ORC (Origin Recognition Complex) subunit (orc-5), Caenorhabditis elegans [Q23249]

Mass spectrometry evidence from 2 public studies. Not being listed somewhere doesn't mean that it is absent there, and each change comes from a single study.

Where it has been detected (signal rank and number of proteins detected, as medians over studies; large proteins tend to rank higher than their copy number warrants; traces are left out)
• whole animal: rank 1700 of 6000 (1 study)

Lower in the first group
• UV-B (60 mJ/cm2, 6 h) vs mock treatment [whole L1 larvae of Caenorhabditis elegans (wild type N2)]: 2.2× (n=5)
• UV-B (60 mJ/cm2, 6 h) vs mock treatment [whole L1 larvae of Caenorhabditis elegans lin-52(n771) mutants]: 1.8× (n=5)